Title: Phosphorylation changes in Ku80-deficient mouse embryonic stem cells 30 minutes after 1 Gy X-rays

IB10 mouse embryonic stem cells lacking Xrcc5 (Ku80) were exposed to 1 Gy of X-rays. Ku80 is part of the Ku heterodimer that binds broken DNA ends to start non-homologous end joining. Phosphopeptides were compared with unirradiated cells of the same line 30 minutes after exposure.

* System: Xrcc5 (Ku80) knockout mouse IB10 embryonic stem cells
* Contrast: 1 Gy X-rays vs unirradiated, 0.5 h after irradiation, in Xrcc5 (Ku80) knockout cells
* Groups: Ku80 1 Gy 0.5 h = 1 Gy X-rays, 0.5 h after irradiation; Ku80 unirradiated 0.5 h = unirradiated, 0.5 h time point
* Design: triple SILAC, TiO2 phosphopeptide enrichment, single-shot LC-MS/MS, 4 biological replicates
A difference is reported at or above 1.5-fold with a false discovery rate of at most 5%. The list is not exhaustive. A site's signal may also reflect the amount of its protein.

Of 8113 phosphorylation sites compared, 46 were higher and 15 lower in “Ku80 1 Gy 0.5 h” than in “Ku80 unirradiated 0.5 h”.

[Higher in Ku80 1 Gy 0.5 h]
Gene name	Site	Protein id	Description	Factor	Consistent replicates	q
Topbp1	S505	UID50166	DNA topoisomerase 2-binding protein 1	8.2×	3/3	0.008
Mdc1	T724	UID204170	Mediator of DNA damage checkpoint protein 1	8×	3/3	0.01
Mdc1	S800	UID26101	Mediator of DNA damage checkpoint protein 1	6.9×	3/3	0.006
Chek2	S265	UID18440	Serine/threonine-protein kinase Chk2	6.6×	3/3	0.006
Mdc1	S722	UID96807	Mediator of DNA damage checkpoint protein 1	6.5×	4/4	0.02
Tp53bp1	S418	UID114252	Tumor suppressor p53-binding protein 1	6.1×	4/4	0.007
Chek2	S264	UID18439	Serine/threonine-protein kinase Chk2	5.9×	4/4	0.008
Trp53bp1	S298	UID78386	Tumor suppressor p53-binding protein 1	5.7×	3/3	0.02
Trp53bp1	T305	UID129229	Tumor suppressor p53-binding protein 1	5.7×	3/3	0.02
Mdc1	S978	UID26097	Mediator of DNA damage checkpoint protein 1	5.6×	3/3	0.008
Mdc1	S976	UID26096	Mediator of DNA damage checkpoint protein 1	5.4×	3/3	0.007
Mdc1	S919	UID26082	Mediator of DNA damage checkpoint protein 1	5×	4/4	0.005
Nup153	S218	UID24724		5×	4/4	0.004
Nasp	S755	UID13352	Nuclear autoantigenic sperm protein	4.8×	4/4	0.007
Trp53bp1	S523	UID7711	Tumor suppressor p53-binding protein 1	4.3×	3/3	0.01
Mcm3	S738	UID38012	DNA replication licensing factor MCM3	3.8×	4/4	0.006
Hspa4	S817	UID34542	Heat shock 70 kDa protein 4	3.6×	4/4	0.005
Mcm6	S704	UID38054	DNA replication licensing factor MCM6	3.5×	4/4	0.005
Numa1	S270	UID25497		3.4×	4/4	0.01
Mdc1	S176	UID96851	Mediator of DNA damage checkpoint protein 1	3.4×	4/4	0.006
Smarcad1	S79	UID2457	SWI/SNF-related matrix-associated actin-dependent regulator of chromatin subfamily A containing DEAD/H box 1	3.3×	4/4	0.006
Hmga1	S44	UID34161	High mobility group protein HMG-I/HMG-Y	3.1×	4/4	0.007
Sirt1	S25	UID125053	NAD-dependent protein deacetylase sirtuin-1	3×	3/3	0.03
Brca1	S240	UID15640	Breast cancer type 1 susceptibility protein homolog	3×	4/4	0.006
Daxx	S478	UID91873	Death domain-associated protein 6	3×	3/3	0.02
Tbc1d22a	S166	UID53611	TBC1 domain family member 22A	2.9×	3/3	0.02
Atm	S1987	UID12407	Serine-protein kinase ATM	2.9×	4/4	0.006
Ctdp1	S814	UID19561	RNA polymerase II subunit A C-terminal domain phosphatase	2.8×	4/4	0.02
Dppa4	S24	UID22511	Developmental pluripotency-associated protein 4	2.8×	4/4	0.01
Srrm2	S1209	UID122633	Serine/arginine repetitive matrix protein 2	2.7×	4/4	0.006
Arid1a	S1184	UID11843	AT-rich interactive domain-containing protein 1A	2.6×	3/3	0.03
Thrap3	S211	UID47753	Thyroid hormone receptor-associated protein 3	2.6×	3/3	0.03
Zc3h11a	S730	UID49494	Zinc finger CCCH domain-containing protein 11A	2.6×	3/3	0.03
Nelfe	S51	UID39915	Negative elongation factor E	2.4×	3/3	0.04
Srrm2	S1355	UID51908	Serine/arginine repetitive matrix protein 2	2.4×	4/4	0.008
Dhx9	S324	UID707	ATP-dependent RNA helicase A	2.4×	3/3	0.03
Tut1	S744	UID53534	Speckle targeted PIP5K1A-regulated poly(A) polymerase	2.4×	4/4	0.007
Mcm6	S13	UID38061	DNA replication licensing factor MCM6	2.3×	4/4	0.007
Brca1	S1422	UID15641	Breast cancer type 1 susceptibility protein homolog	2.3×	4/4	0.01
Rps6ka6	S488	UID96776	Ribosomal protein S6 kinase	2.2×	3/3	0.04
Mdm4	S179	UID38142	Protein Mdm4	2.2×	4/4	0.01
Mdc1	S733	UID26095	Mediator of DNA damage checkpoint protein 1	2.1×	4/4	0.02
Trim24	S809	UID119741	Transcription intermediary factor 1-alpha	2.1×	4/4	0.02
Eif4ebp1	S111	UID27195	Eukaryotic translation initiation factor 4E-binding protein 1	2×	4/4	0.04
Pus7	S40	UID14451		2×	4/4	0.02
Dck	S74	UID21298	Deoxycytidine kinase	1.8×	4/4	0.05

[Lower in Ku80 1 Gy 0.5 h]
Gene	Site	Accession	Description	Factor	Consistent replicates	q
Chd4	S511	UID89085	Chromodomain-helicase-DNA-binding protein 4	25×	2/2	0.007
Phax	T80	UID67174	Phosphorylated adapter RNA export protein	23×	3/3	0.007
Casp8ap2	S1360	UID87408	CASP8-associated protein 2	4.3×	3/3	0.01
Casp8ap2	S1516	UID16692	CASP8-associated protein 2	3.9×	4/4	0.01
Taf1	Y1665	UID141327	Transcription initiation factor TFIID subunit 1	3.8×	3/3	0.01
Taf1	S1672	UID121445	Transcription initiation factor TFIID subunit 1	3.8×	3/3	0.01
Taf1	S1669	UID121444	Transcription initiation factor TFIID subunit 1	3.8×	3/3	0.01
Arid1a	S605	UID11814	AT-rich interactive domain-containing protein 1A	3.6×	4/4	0.007
Casp8ap2	S1363	UID87409	CASP8-associated protein 2	3.5×	3/3	0.02
Emb	S309	UID98102	Embigin	3.3×	3/3	0.02
Trim28	S501	UID48848	Transcription intermediary factor 1-beta	2.6×	4/4	0.007
A430005L14Rik	S180	UID8408	UPF0688 protein C1orf174 homolog	2×	4/4	0.01
Sgol2	S344	UID50421	Shugoshin-like 2	1.8×	4/4	0.03
Daxx	T486	UID61583	Death domain-associated protein 6	1.8×	4/4	0.03
Ubxn7	S288	UID31932	UBX domain-containing protein 7	1.7×	4/4	0.05

The sites that rise are dominated by double-strand break signalling proteins: several on Mdc1 and 53BP1, along with Chk2, TopBP1, Brca1 and the ATM autophosphorylation site S1987. Falls include sites on the TFIID subunit Taf1 and on Casp8ap2, which may point to changes in transcription and histone gene regulation. The knockout is a separately derived line.